## Proteome of human primary myoblasts 24 h after Zika virus Pf13 infection (rows 1–469 of 3285)

Zika virus is a mosquito-borne flavivirus, and muscle pain is a common symptom of infection. Primary human myoblasts from quadriceps muscle were infected with the Asian-lineage isolate Pf13 at a multiplicity of one and harvested 24 hours later, near the end of the first replication cycles. Whole-cell lysates were analysed by label-free mass spectrometry.

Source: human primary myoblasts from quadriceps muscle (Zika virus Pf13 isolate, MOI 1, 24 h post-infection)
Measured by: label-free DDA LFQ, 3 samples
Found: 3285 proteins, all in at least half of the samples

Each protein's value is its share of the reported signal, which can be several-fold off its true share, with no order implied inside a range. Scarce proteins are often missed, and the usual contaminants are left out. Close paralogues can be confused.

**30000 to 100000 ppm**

| gene | protein id | protein |
| --- | --- | --- |
| ACTG1 | P63261 | Actin, cytoplasmic 2 |
| VIM | P08670 | Vimentin |

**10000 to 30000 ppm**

| symbol | accession | protein name |
| --- | --- | --- |
| AHNAK | Q09666 | Neuroblast differentiation-associated protein AHNAK |
| ANXA2/ANXA2P2 | P07355 | Annexin A2 |
| FLNA | P21333 | Filamin-A |
| FLNC | Q14315 | Filamin-C |
| GAPDH | P04406 | Glyceraldehyde-3-phosphate dehydrogenase |
| HSPA5 | P11021 | Endoplasmic reticulum chaperone BiP |
| MYH9 | P35579 | Myosin-9 |
| PKM | P14618 | Pyruvate kinase PKM |
| PLEC | Q15149 | Plectin |
| TPM1 | P09493 | Tropomyosin alpha-1 chain |

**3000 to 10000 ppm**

| gene | protein id | protein |
| --- | --- | --- |
| ACTC1/ACTA1 | P68032 | Actin, alpha cardiac muscle 1 |
| ACTN1 | P12814 | Alpha-actinin-1 |
| ACTN4 | O43707 | Alpha-actinin-4 |
| ALDOA | P04075 | Fructose-bisphosphate aldolase A |
| ANXA1 | P04083 | Annexin A1 |
| ANXA5 | P08758 | Annexin A5 |
| ANXA6 | P08133 | Annexin A6 |
| CALD1 | Q05682 | Caldesmon |
| CALR | P27797 | Calreticulin |
| CFL1 | P23528 | Cofilin-1 |
| CKAP4 | Q07065 | Cytoskeleton-associated protein 4 |
| CLTC | Q00610 | Clathrin heavy chain 1 |
| CRYAB | P02511 | Alpha-crystallin B chain |
| DES | P17661 | Desmin |
| EEF1A1/EEF1A1P5 | P68104 | Elongation factor 1-alpha 1 |
| EEF2 | P13639 | Elongation factor 2 |
| ENO1 | P06733 | Alpha-enolase |
| H4C1 | P62805 | Histone H4 |
| HSP90AA1 | P07900 | Heat shock protein HSP 90-alpha |
| HSP90AB1 | P08238 | Heat shock protein HSP 90-beta |
| HSP90B1 | P14625 | Endoplasmin |
| HSPA8 | P11142 | Heat shock cognate 71 kDa protein |
| HSPB1 | P04792 | Heat shock protein beta-1 |
| LDHA | P00338 | L-lactate dehydrogenase A chain |
| LGALS1 | P09382 | Galectin-1 |
| LMNA | P02545 | Prelamin-A/C |
| MSN | P26038 | Moesin |
| NES | P48681 | Nestin |
| P4HB | P07237 | Protein disulfide-isomerase |
| PDIA3 | P30101 | Protein disulfide-isomerase A3 |
| PGK1 | P00558 | Phosphoglycerate kinase 1 |
| S100A6 | P06703 | Protein S100-A6 |
| SERPINH1 | P50454 | Serpin H1 |
| TAGLN | Q01995 | Transgelin |
| TAGLN2 | P37802 | Transgelin-2 |
| TLN1 | Q9Y490 | Talin-1 |
| TPI1 | P60174 | Triosephosphate isomerase |
| TPM4 | P67936 | Tropomyosin alpha-4 chain |
| TUBA1B | P68363 | Tubulin alpha-1B chain |
| TUBB4B | P68371 | Tubulin beta-4B chain |

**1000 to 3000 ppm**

| gene | accession | name |
| --- | --- | --- |
| ALDH1A1 | P00352 | Aldehyde dehydrogenase 1A1 |
| ARHGDIA | P52565 | Rho GDP-dissociation inhibitor 1 |
| ATP5F1A | P25705 | ATP synthase F(1) complex subunit alpha, mitochondrial |
| ATP5F1B | P06576 | ATP synthase F(1) complex subunit beta, mitochondrial |
| CALM1 | P62158 | Calmodulin |
| CALU | O43852 | Calumenin |
| CAP1 | Q01518 | Adenylyl cyclase-associated protein 1 |
| CAVIN1 | Q6NZI2 | Caveolae-associated protein 1 |
| CCT2 | P78371 | T-complex protein 1 subunit beta |
| CCT6A | P40227 | T-complex protein 1 subunit zeta |
| CLIC1 | O00299 | Chloride intracellular channel protein 1 |
| CLIC4 | Q9Y696 | Chloride intracellular channel protein 4 |
| CNN3 | Q15417 | Calponin-3 |
| COL1A1 | P02452 | Collagen alpha-1(I) chain |
| COL1A2 | P08123 | Collagen alpha-2(I) chain |
| CORO1C | Q9ULV4 | Coronin-1C |
| CYB5R3 | P00387 | NADH-cytochrome b5 reductase 3 |
| DSP | P15924 | Desmoplakin |
| DYNC1H1 | Q14204 | Cytoplasmic dynein 1 heavy chain 1 |
| EEF1D | P29692 | Elongation factor 1-delta |
| EEF1G | P26641 | Elongation factor 1-gamma |
| EIF4A1 | P60842 | Eukaryotic initiation factor 4A-I |
| FLNB | O75369 | Filamin-B |
| FN1 | P02751 | Fibronectin |
| FSCN1 | Q16658 | Fascin |
| GANAB | Q14697 | Neutral alpha-glucosidase AB |
| GARS1 | P41250 | Glycine--tRNA ligase |
| GDI2 | P50395 | Rab GDP dissociation inhibitor beta |
| GPI | P06744 | Glucose-6-phosphate isomerase |
| GSN | P06396 | Gelsolin |
| GSTP1 | P09211 | Glutathione S-transferase P |
| H2AC14/H2AC12/H2AJ/… | Q99878 | Histone H2A type 1-J |
| H2BC21/H2BC3/H2BC17/… | Q16778 | Histone H2B type 2-E |
| H3C1 | P68431 | Histone H3.1 |
| HDLBP | Q00341 | Vigilin |
| HNRNPA1/HNRNPA1L2 | P09651 | Heterogeneous nuclear ribonucleoprotein A1 |
| HNRNPA2B1 | P22626 | Heterogeneous nuclear ribonucleoproteins A2/B1 |
| HNRNPK | P61978 | Heterogeneous nuclear ribonucleoprotein K |
| HSPA1B/HSPA1A | P0DMV9 | Heat shock 70 kDa protein 1B |
| IQGAP1 | P46940 | Ras GTPase-activating-like protein IQGAP1 |
| KRT18 | P05783 | Keratin, type I cytoskeletal 18 |
| KRT7 | P08729 | Keratin, type II cytoskeletal 7 |
| LASP1 | Q14847 | LIM and SH3 domain protein 1 |
| LDHB | P07195 | L-lactate dehydrogenase B chain |
| LIMA1 | Q9UHB6 | LIM domain and actin-binding protein 1 |
| LMO7 | Q8WWI1 | LIM domain only protein 7 |
| MAP4 | P27816 | Microtubule-associated protein 4 |
| MIF | P14174 | Macrophage migration inhibitory factor |
| MYL6 | P60660 | Myosin light polypeptide 6 |
| NME2 | P22392 | Nucleoside diphosphate kinase B |
| NPM1 | P06748 | Nucleophosmin |
| P4HA1 | P13674 | Prolyl 4-hydroxylase subunit alpha-1 |
| P4HA2 | O15460 | Prolyl 4-hydroxylase subunit alpha-2 |
| PALLD | Q8WX93 | Palladin |
| PARK7 | Q99497 | Parkinson disease protein 7 |
| PDIA4 | P13667 | Protein disulfide-isomerase A4 |
| PDIA6 | Q15084 | Protein disulfide-isomerase A6 |
| PFN1 | P07737 | Profilin-1 |
| PGAM1 | P18669 | Phosphoglycerate mutase 1 |
| PLIN3 | O60664 | Perilipin-3 |
| PLOD2 | O00469 | Procollagen-lysine,2-oxoglutarate 5-dioxygenase 2 |
| PPIA | P62937 | Peptidyl-prolyl cis-trans isomerase A |
| PPIB | P23284 | Peptidyl-prolyl cis-trans isomerase B |
| PRDX1 | Q06830 | Peroxiredoxin-1 |
| PRDX6 | P30041 | Peroxiredoxin-6 |
| PRPS1 | P60891 | Ribose-phosphate pyrophosphokinase 1 |
| RAN | P62826 | GTP-binding nuclear protein Ran |
| RPL3 | P39023 | Large ribosomal subunit protein uL3 |
| RPL4 | P36578 | Large ribosomal subunit protein uL4 |
| RPN1 | P04843 | Dolichyl-diphosphooligosaccharide--protein glycosyltransferase subunit 1 |
| RPS3A | P61247 | Small ribosomal subunit protein eS1 |
| RPS4X | P62701 | Small ribosomal subunit protein eS4, X isoform |
| RRBP1 | Q9P2E9 | Ribosome-binding protein 1 |
| S100A11 | P31949 | Protein S100-A11 |
| SLC3A2 | P08195 | Amino acid transporter heavy chain SLC3A2 |
| SND1 | Q7KZF4 | Staphylococcal nuclease domain-containing protein 1 |
| SPTAN1 | Q13813 | Spectrin alpha chain, non-erythrocytic 1 |
| SPTBN1 | Q01082 | Spectrin beta chain, non-erythrocytic 1 |
| TGM2 | P21980 | Protein-glutamine gamma-glutamyltransferase 2 |
| THBS1 | P07996 | Thrombospondin-1 |
| TKT | P29401 | Transketolase |
| TMSB10 | P63313 | Thymosin beta-10 |
| TMSB4X | P62328 | Thymosin beta-4 |
| TPM2 | P07951 | Tropomyosin beta chain |
| TPT1 | P13693 | Translationally-controlled tumor protein |
| TUBB | P07437 | Tubulin beta chain |
| TXN | P10599 | Thioredoxin |
| UBA1 | P22314 | Ubiquitin-like modifier-activating enzyme 1 |
| VCL | P18206 | Vinculin |
| VCP | P55072 | Transitional endoplasmic reticulum ATPase |
| WDR1 | O75083 | WD repeat-containing protein 1 |
| YWHAG | P61981 | 14-3-3 protein gamma |
| YWHAQ | P27348 | 14-3-3 protein theta |
| YWHAZ | P63104 | 14-3-3 protein zeta/delta |
| ZYX | Q15942 | Zyxin |

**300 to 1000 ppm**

| gene | protein id | description |
| --- | --- | --- |
| AARS1 | P49588 | Alanine--tRNA ligase, cytoplasmic |
| ACLY | P53396 | ATP-citrate synthase |
| ACTR1A | P61163 | Alpha-centractin |
| ACTR2 | P61160 | Actin-related protein 2 |
| ACTR3 | P61158 | Actin-related protein 3 |
| ADH5 | P11766 | Alcohol dehydrogenase class-3 |
| AK1 | P00568 | Adenylate kinase isoenzyme 1 |
| AKR1B1 | P15121 | Aldo-keto reductase family 1 member B1 |
| ANXA4 | P09525 | Annexin A4 |
| AP2A1 | O95782 | AP-2 complex subunit alpha-1 |
| AP2B1 | P63010 | AP-2 complex subunit beta |
| ARCN1 | P48444 | Coatomer subunit delta |
| ARF1/ARF3 | P84077 | ADP-ribosylation factor 1 |
| ARPC1B | O15143 | Actin-related protein 2/3 complex subunit 1B |
| ARPC2 | O15144 | Actin-related protein 2/3 complex subunit 2 |
| ARPC3 | O15145 | Actin-related protein 2/3 complex subunit 3 |
| ARPC4 | P59998 | Actin-related protein 2/3 complex subunit 4 |
| ATIC | P31939 | Bifunctional purine biosynthesis protein ATIC |
| ATP2A2 | P16615 | Sarcoplasmic/endoplasmic reticulum calcium ATPase 2 |
| ATP6V1A | P38606 | V-type proton ATPase catalytic subunit A |
| BAG3 | O95817 | BAG family molecular chaperone regulator 3 |
| BCAP31 | P51572 | B-cell receptor-associated protein 31 |
| CAND1 | Q86VP6 | Cullin-associated NEDD8-dissociated protein 1 |
| CANX | P27824 | Calnexin |
| CAPN2 | P17655 | Calpain-2 catalytic subunit |
| CAPNS1 | P04632 | Calpain small subunit 1 |
| CAPZA1 | P52907 | F-actin-capping protein subunit alpha-1 |
| CAPZB | P47756 | F-actin-capping protein subunit beta |
| CAV1 | Q03135 | Caveolin-1 |
| CAVIN3 | Q969G5 | Caveolae-associated protein 3 |
| CBR1 | P16152 | Carbonyl reductase [NADPH] 1 |
| CCT3 | P49368 | T-complex protein 1 subunit gamma |
| CCT4 | P50991 | T-complex protein 1 subunit delta |
| CCT5 | P48643 | T-complex protein 1 subunit epsilon |
| CCT7 | Q99832 | T-complex protein 1 subunit eta |
| CCT8 | P50990 | T-complex protein 1 subunit theta |
| CD44 | P16070 | CD44 antigen |
| CDC42 | P60953 | Cell division control protein 42 homolog |
| CDV3 | Q9UKY7 | Protein CDV3 homolog |
| CMPK1 | P30085 | UMP-CMP kinase |
| CNN2 | Q99439 | Calponin-2 |
| COMT | P21964 | Catechol O-methyltransferase |
| COPA | P53621 | Coatomer subunit alpha |
| COPB1 | P53618 | Coatomer subunit beta |
| COPB2 | P35606 | Coatomer subunit beta' |
| COPG1 | Q9Y678 | Coatomer subunit gamma-1 |
| COTL1 | Q14019 | Coactosin-like protein |
| CSRP1 | P21291 | Cysteine and glycine-rich protein 1 |
| CSRP2 | Q16527 | Cysteine and glycine-rich protein 2 |
| CSTB | P04080 | Cystatin-B |
| CTNNA1 | P35221 | Catenin alpha-1 |
| CTPS1 | P17812 | CTP synthase 1 |
| CTSB | P07858 | Cathepsin B |
| CTSD | P07339 | Cathepsin D |
| CTSZ | Q9UBR2 | Cathepsin Z |
| CTTN | Q14247 | Src substrate cortactin |
| DARS1 | P14868 | Aspartate--tRNA ligase, cytoplasmic |
| DBN1 | Q16643 | Drebrin |
| DBNL | Q9UJU6 | Drebrin-like protein |
| DCTN1 | Q14203 | Dynactin subunit 1 |
| DCTN2 | Q13561 | Dynactin subunit 2 |
| DDOST | P39656 | Dolichyl-diphosphooligosaccharide--protein glycosyltransferase 48 kDa subunit |
| DDX1 | Q92499 | ATP-dependent RNA helicase DDX1 |
| DDX3X/DDX3Y | O00571 | ATP-dependent RNA helicase DDX3X |
| DHX9 | Q08211 | ATP-dependent RNA helicase A |
| DPYSL2 | Q16555 | Dihydropyrimidinase-related protein 2 |
| DYSF | O75923 | Dysferlin |
| EEA1 | Q15075 | Early endosome antigen 1 |
| EEF1B2 | P24534 | Elongation factor 1-beta |
| EHD1 | Q9H4M9 | EH domain-containing protein 1 |
| EHD2 | Q9NZN4 | EH domain-containing protein 2 |
| EIF2S3/EIF2S3B | P41091 | Eukaryotic translation initiation factor 2 subunit 3 |
| EIF3A | Q14152 | Eukaryotic translation initiation factor 3 subunit A |
| EIF3C/EIF3CL | Q99613 | Eukaryotic translation initiation factor 3 subunit C |
| EIF4B | P23588 | Eukaryotic translation initiation factor 4B |
| EIF4G1 | Q04637 | Eukaryotic translation initiation factor 4 gamma 1 |
| EIF4H | Q15056 | Eukaryotic translation initiation factor 4H |
| EIF5A/EIF5AL1 | P63241 | Eukaryotic translation initiation factor 5A-1 |
| ENAH | Q8N8S7 | Protein enabled homolog |
| ENO2 | P09104 | Gamma-enolase |
| EPRS1 | P07814 | Bifunctional glutamate/proline--tRNA ligase |
| ESYT1 | Q9BSJ8 | Extended synaptotagmin-1 |
| EZR | P15311 | Ezrin |
| FAM114A1 | Q8IWE2 | Protein NOXP20 |
| FASN | P49327 | Fatty acid synthase |
| FKBP10 | Q96AY3 | Peptidyl-prolyl cis-trans isomerase FKBP10 |
| FKBP4 | Q02790 | Peptidyl-prolyl cis-trans isomerase FKBP4 |
| FKBP9 | O95302 | Peptidyl-prolyl cis-trans isomerase FKBP9 |
| FLII | Q13045 | Protein flightless-1 homolog |
| G6PD | P11413 | Glucose-6-phosphate 1-dehydrogenase |
| GBE1 | Q04446 | 1,4-alpha-glucan-branching enzyme |
| GFPT1 | Q06210 | Glutamine--fructose-6-phosphate aminotransferase [isomerizing] 1 |
| GLS | O94925 | Glutaminase kidney isoform, mitochondrial |
| GNAI2 | P04899 | Guanine nucleotide-binding protein G(i) subunit alpha-2 |
| GNB1 | P62873 | Guanine nucleotide-binding protein G(I)/G(S)/G(T) subunit beta-1 |
| GSTO1 | P78417 | Glutathione S-transferase omega-1 |
| GYS1 | P13807 | Glycogen [starch] synthase, muscle |
| H1-4 | P10412 | Histone H1.4 |
| H2AC6/H2AC25/H2AC4 | Q93077 | Histone H2A type 1-C |
| HADHA | P40939 | Trifunctional enzyme subunit alpha, mitochondrial |
| HADHB | P55084 | Trifunctional enzyme subunit beta, mitochondrial |
| HINT1 | P49773 | Adenosine 5'-monophosphoramidase HINT1 |
| HK1 | P19367 | Hexokinase-1 |
| HMGB1/HMGB1P1 | P09429 | High mobility group protein B1 |
| HNRNPA3 | P51991 | Heterogeneous nuclear ribonucleoprotein A3 |
| HNRNPC | P07910 | Heterogeneous nuclear ribonucleoproteins C1/C2 |
| HNRNPD | Q14103 | Heterogeneous nuclear ribonucleoprotein D0 |
| HNRNPH1 | P31943 | Heterogeneous nuclear ribonucleoprotein H |
| HNRNPL | P14866 | Heterogeneous nuclear ribonucleoprotein L |
| HNRNPM | P52272 | Heterogeneous nuclear ribonucleoprotein M |
| HNRNPU | Q00839 | Heterogeneous nuclear ribonucleoprotein U |
| HSPA4 | P34932 | Heat shock 70 kDa protein 4 |
| HSPA6 | P17066 | Heat shock 70 kDa protein 6 |
| HSPA9 | P38646 | Stress-70 protein, mitochondrial |
| HSPD1 | P10809 | 60 kDa heat shock protein, mitochondrial |
| HUWE1 | Q7Z6Z7 | E3 ubiquitin-protein ligase HUWE1 |
| HYOU1 | Q9Y4L1 | Hypoxia up-regulated protein 1 |
| IARS1 | P41252 | Isoleucine--tRNA ligase, cytoplasmic |
| IKBIP | Q70UQ0 | Inhibitor of nuclear factor kappa-B kinase-interacting protein |
| ILF3 | Q12906 | Interleukin enhancer-binding factor 3 |
| IMMT | Q16891 | MICOS complex subunit MIC60 |
| IMPDH2 | P12268 | Inosine-5'-monophosphate dehydrogenase 2 |
| IPO5 | O00410 | Importin-5 |
| ITGB1 | P05556 | Integrin beta-1 |
| KIF20B | Q96Q89 | Kinesin-like protein KIF20B |
| KIF5B | P33176 | Kinesin-1 heavy chain |
| KPNB1 | Q14974 | Importin subunit beta-1 |
| KTN1 | Q86UP2 | Kinectin |
| LAMP1 | P11279 | Lysosome-associated membrane glycoprotein 1 |
| LMAN1 | P49257 | Protein ERGIC-53 |
| LMNB2 | Q03252 | Lamin-B2 |
| LRP1 | Q07954 | Prolow-density lipoprotein receptor-related protein 1 |
| LRPAP1 | P30533 | Alpha-2-macroglobulin receptor-associated protein |
| LRRC59 | Q96AG4 | Leucine-rich repeat-containing protein 59 |
| MACF1 | Q9UPN3 | Microtubule-actin cross-linking factor 1, isoforms 1/2/3/4/5 |
| MANF | P55145 | Mesencephalic astrocyte-derived neurotrophic factor |
| MAP1A | P78559 | Microtubule-associated protein 1A |
| MAP1B | P46821 | Microtubule-associated protein 1B |
| MAPK1 | P28482 | Mitogen-activated protein kinase 1 |
| MARCKS | P29966 | Myristoylated alanine-rich C-kinase substrate |
| MATR3 | P43243 | Matrin-3 |
| MDH1 | P40925 | Malate dehydrogenase, cytoplasmic |
| MDH2 | P40926 | Malate dehydrogenase, mitochondrial |
| MPRIP | Q6WCQ1 | Myosin phosphatase Rho-interacting protein |
| MTPN | P58546 | Myotrophin |
| MVP | Q14764 | Major vault protein |
| MYDGF | Q969H8 | Myeloid-derived growth factor |
| MYL12A/MYL12B | P19105 | Myosin regulatory light chain 12A |
| MYO1B | O43795 | Unconventional myosin-Ib |
| MYO1C | O00159 | Unconventional myosin-Ic |
| MYOF | Q9NZM1 | Myoferlin |
| NAP1L1 | P55209 | Nucleosome assembly protein 1-like 1 |
| NCL | P19338 | Nucleolin |
| NEXN | Q0ZGT2 | Nexilin |
| NIBAN2 | Q96TA1 | Protein Niban 2 |
| NNMT | P40261 | Nicotinamide N-methyltransferase |
| NONO | Q15233 | Non-POU domain-containing octamer-binding protein |
| NPEPPS | P55786 | Puromycin-sensitive aminopeptidase |
| NQO1 | P15559 | NAD(P)H dehydrogenase [quinone] 1 |
| NSFL1C | Q9UNZ2 | NSFL1 cofactor p47 |
| NT5E | P21589 | 5'-nucleotidase |
| NUCB1 | Q02818 | Nucleobindin-1 |
| P3H1 | Q32P28 | Prolyl 3-hydroxylase 1 |
| PABPC1/PABPC3 | P11940 | Polyadenylate-binding protein 1 |
| PAFAH1B1 | P43034 | Platelet-activating factor acetylhydrolase IB subunit beta |
| PALM2AKAP2 | Q9Y2D5 | PALM2-AKAP2 fusion protein |
| PCBP1 | Q15365 | Poly(rC)-binding protein 1 |
| PDCD6IP | Q8WUM4 | Programmed cell death 6-interacting protein |
| PDLIM3 | Q53GG5 | PDZ and LIM domain protein 3 |
| PDLIM4 | P50479 | PDZ and LIM domain protein 4 |
| PDLIM5 | Q96HC4 | PDZ and LIM domain protein 5 |
| PDLIM7 | Q9NR12 | PDZ and LIM domain protein 7 |
| PEA15 | Q15121 | Astrocytic phosphoprotein PEA-15 |
| PEBP1 | P30086 | Phosphatidylethanolamine-binding protein 1 |
| PFKP | Q01813 | ATP-dependent 6-phosphofructokinase, platelet type |
| PGM1 | P36871 | Phosphoglucomutase-1 |
| PHB2 | Q99623 | Prohibitin-2 |
| PHGDH | O43175 | D-3-phosphoglycerate dehydrogenase |
| PICALM | Q13492 | Phosphatidylinositol-binding clathrin assembly protein |
| PLOD1 | Q02809 | Procollagen-lysine,2-oxoglutarate 5-dioxygenase 1 |
| POP1 | Q99575 | Ribonucleases P/MRP protein subunit POP1 |
| PPP1CA | P62136 | Serine/threonine-protein phosphatase PP1-alpha catalytic subunit |
| PPP1R12A | O14974 | Protein phosphatase 1 regulatory subunit 12A |
| PPP2R1A | P30153 | Serine/threonine-protein phosphatase 2A 65 kDa regulatory subunit A alpha isoform |
| PRDX2 | P32119 | Peroxiredoxin-2 |
| PRDX4 | Q13162 | Peroxiredoxin-4 |
| PRDX5 | P30044 | Peroxiredoxin-5, mitochondrial |
| PRKCSH | P14314 | Glucosidase 2 subunit beta |
| PSAT1 | Q9Y617 | Phosphoserine aminotransferase |
| PSMA1 | P25786 | Proteasome subunit alpha type-1 |
| PSMA6 | P60900 | Proteasome subunit alpha type-6 |
| PSMB5 | P28074 | Proteasome subunit beta type-5 |
| PSMC2 | P35998 | 26S proteasome regulatory subunit 7 |
| PSMC4 | P43686 | 26S proteasome regulatory subunit 6B |
| PSMC6 | P62333 | 26S proteasome regulatory subunit 10B |
| PSMD1 | Q99460 | 26S proteasome non-ATPase regulatory subunit 1 |
| PSMD11 | O00231 | 26S proteasome non-ATPase regulatory subunit 11 |
| PSMD2 | Q13200 | 26S proteasome non-ATPase regulatory subunit 2 |
| PSMD3 | O43242 | 26S proteasome non-ATPase regulatory subunit 3 |
| PTBP1 | P26599 | Polypyrimidine tract-binding protein 1 |
| PYGB | P11216 | Glycogen phosphorylase, brain form |
| RAB1A | P62820 | Ras-related protein Rab-1A |
| RAC1/RAC3 | P63000 | Ras-related C3 botulinum toxin substrate 1 |
| RACK1 | P63244 | Small ribosomal subunit protein RACK1 |
| RAD23B | P54727 | UV excision repair protein RAD23 homolog B |
| RAI14 | Q9P0K7 | Ankycorbin |
| RARS1 | P54136 | Arginine--tRNA ligase, cytoplasmic |
| RBMX | P38159 | RNA-binding motif protein, X chromosome |
| RCN1 | Q15293 | Reticulocalbin-1 |
| RCN3 | Q96D15 | Reticulocalbin-3 |
| RDX | P35241 | Radixin |
| RHOC | P08134 | Rho-related GTP-binding protein RhoC |
| RNH1 | P13489 | Ribonuclease inhibitor |
| RPL10 | P27635 | Large ribosomal subunit protein uL16 |
| RPL10A | P62906 | Large ribosomal subunit protein uL1 |
| RPL11 | P62913 | Large ribosomal subunit protein uL5 |
| RPL12 | P30050 | Large ribosomal subunit protein uL11 |
| RPL13 | P26373 | Large ribosomal subunit protein eL13 |
| RPL13A | P40429 | Large ribosomal subunit protein uL13 |
| RPL14 | P50914 | Large ribosomal subunit protein eL14 |
| RPL15 | P61313 | Large ribosomal subunit protein eL15 |
| RPL17 | P18621 | Large ribosomal subunit protein uL22 |
| RPL18 | Q07020 | Large ribosomal subunit protein eL18 |
| RPL18A | Q02543 | Large ribosomal subunit protein eL20 |
| RPL19 | P84098 | Large ribosomal subunit protein eL19 |
| RPL23 | P62829 | Large ribosomal subunit protein uL14 |
| RPL23A | P62750 | Large ribosomal subunit protein uL23 |
| RPL26 | P61254 | Large ribosomal subunit protein uL24 |
| RPL27 | P61353 | Large ribosomal subunit protein eL27 |
| RPL28 | P46779 | Large ribosomal subunit protein eL28 |
| RPL30 | P62888 | Large ribosomal subunit protein eL30 |
| RPL32 | P62910 | Large ribosomal subunit protein eL32 |
| RPL35A | P18077 | Large ribosomal subunit protein eL33 |
| RPL5 | P46777 | Large ribosomal subunit protein uL18 |
| RPL6 | Q02878 | Large ribosomal subunit protein eL6 |
| RPL7 | P18124 | Large ribosomal subunit protein uL30 |
| RPL7A | P62424 | Large ribosomal subunit protein eL8 |
| RPL8 | P62917 | Large ribosomal subunit protein uL2 |
| RPLP0 | P05388 | Large ribosomal subunit protein uL10 |
| RPLP2 | P05387 | Large ribosomal subunit protein P2 |
| RPN2 | P04844 | Dolichyl-diphosphooligosaccharide--protein glycosyltransferase subunit 2 |
| RPS10 | P46783 | Small ribosomal subunit protein eS10 |
| RPS11 | P62280 | Small ribosomal subunit protein uS17 |
| RPS12 | P25398 | Small ribosomal subunit protein eS12 |
| RPS13 | P62277 | Small ribosomal subunit protein uS15 |
| RPS14 | P62263 | Small ribosomal subunit protein uS11 |
| RPS15 | P62841 | Small ribosomal subunit protein uS19 |
| RPS15A | P62244 | Small ribosomal subunit protein uS8 |
| RPS16 | P62249 | Small ribosomal subunit protein uS9 |
| RPS17 | P08708 | Small ribosomal subunit protein eS17 |
| RPS18 | P62269 | Small ribosomal subunit protein uS13 |
| RPS19 | P39019 | Small ribosomal subunit protein eS19 |
| RPS2 | P15880 | Small ribosomal subunit protein uS5 |
| RPS20 | P60866 | Small ribosomal subunit protein uS10 |
| RPS23 | P62266 | Small ribosomal subunit protein uS12 |
| RPS25 | P62851 | Small ribosomal subunit protein eS25 |
| RPS26/RPS26P11 | P62854 | Small ribosomal subunit protein eS26 |
| RPS27A/UBB/UBC | P62979 | Ubiquitin-ribosomal protein eS31 fusion protein |
| RPS28 | P62857 | Small ribosomal subunit protein eS28 |
| RPS3 | P23396 | Small ribosomal subunit protein uS3 |
| RPS5 | P46782 | Small ribosomal subunit protein uS7 |
| RPS6 | P62753 | Small ribosomal subunit protein eS6 |
| RPS7 | P62081 | Small ribosomal subunit protein eS7 |
| RPS8 | P62241 | Small ribosomal subunit protein eS8 |
| RPS9 | P46781 | Small ribosomal subunit protein uS4 |
| RPSA | P08865 | Small ribosomal subunit protein uS2 |
| RTCB | Q9Y3I0 | RNA-splicing ligase RtcB homolog |
| RTN4 | Q9NQC3 | Reticulon-4 |
| S100A10 | P60903 | Protein S100-A10 |
| S100A13 | Q99584 | Protein S100-A13 |
| S100A16 | Q96FQ6 | Protein S100-A16 |
| S100A4 | P26447 | Protein S100-A4 |
| SARS1 | P49591 | Serine--tRNA ligase, cytoplasmic |
| SEC22B | O75396 | Vesicle-trafficking protein SEC22b |
| SEC23A | Q15436 | Protein transport protein Sec23A |
| SEC31A | O94979 | Protein transport protein Sec31A |
| SEPTIN11 | Q9NVA2 | Septin-11 |
| SEPTIN2 | Q15019 | Septin-2 |
| SEPTIN7 | Q16181 | Septin-7 |
| SEPTIN9 | Q9UHD8 | Septin-9 |
| SERBP1 | Q8NC51 | SERPINE1 mRNA-binding protein 1 |
| SFPQ | P23246 | Splicing factor, proline- and glutamine-rich |
| SH3BGRL3 | Q9H299 | SH3 domain-binding glutamic acid-rich-like protein 3 |
| SLC25A6 | P12236 | ADP/ATP translocase 3 |
| SOD1 | P00441 | Superoxide dismutase [Cu-Zn] |
| SPARC | P09486 | SPARC |
| ST13/ST13P5/ST13P4 | P50502 | Hsc70-interacting protein |
| STIP1 | P31948 | Stress-induced-phosphoprotein 1 |
| SYNCRIP | O60506 | Heterogeneous nuclear ribonucleoprotein Q |
| TALDO1 | P37837 | Transaldolase |
| TCP1 | P17987 | T-complex protein 1 subunit alpha |
| TGFBI | Q15582 | Transforming growth factor-beta-induced protein ig-h3 |
| THY1 | P04216 | Thy-1 membrane glycoprotein |
| TMED10 | P49755 | Transmembrane emp24 domain-containing protein 10 |
| TPD52L2 | O43399 | Tumor protein D54 |
| TPM3 | P06753 | Tropomyosin alpha-3 chain |
| TUBB3 | Q13509 | Tubulin beta-3 chain |
| TUBB6 | Q9BUF5 | Tubulin beta-6 chain |
| TUFM | P49411 | Elongation factor Tu, mitochondrial |
| TXNDC5 | Q8NBS9 | Thioredoxin domain-containing protein 5 |
| TXNRD1 | Q16881 | Thioredoxin reductase 1, cytoplasmic |
| UAP1 | Q16222 | UDP-N-acetylhexosamine pyrophosphorylase |
| UCHL1 | P09936 | Ubiquitin carboxyl-terminal hydrolase isozyme L1 |
| UGDH | O60701 | UDP-glucose 6-dehydrogenase |
| UGP2 | Q16851 | UTP--glucose-1-phosphate uridylyltransferase |
| USO1 | O60763 | General vesicular transport factor p115 |
| VDAC1 | P21796 | Non-selective voltage-gated ion channel VDAC1 |
| VDAC2 | P45880 | Non-selective voltage-gated ion channel VDAC2 |
| VPS35 | Q96QK1 | Vacuolar protein sorting-associated protein 35 |
| WARS1 | P23381 | Tryptophan--tRNA ligase, cytoplasmic |
| XRCC5 | P13010 | X-ray repair cross-complementing protein 5 |
| XRCC6 | P12956 | X-ray repair cross-complementing protein 6 |
| YARS1 | P54577 | Tyrosine--tRNA ligase, cytoplasmic |
| YBX1 | P67809 | Y-box-binding protein 1 |
| YWHAB | P31946 | 14-3-3 protein beta/alpha |
| YWHAE | P62258 | 14-3-3 protein epsilon |
| YWHAH | Q04917 | 14-3-3 protein eta |

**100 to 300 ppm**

| gene | accession | protein name |
| --- | --- | --- |
| ARPC1A | Q92747 | Actin-related protein 2/3 complex subunit 1A |
| CLTA | P09496 | Clathrin light chain A |
| HSD17B4 | P51659 | Peroxisomal multifunctional enzyme type 2 |
| RPL22 | P35268 | Large ribosomal subunit protein eL22 |
| RPL37A | P61513 | Large ribosomal subunit protein eL43 |

The most abundant proteins are host cytoskeletal components, glycolytic enzymes and ER chaperones, with desmin and nestin marking the myogenic identity of the cells. Only part of the culture is infected at this stage, so the lysate is dominated by the host proteome. The three replicates are repeat cultures of cells from a single donor, not separate individuals.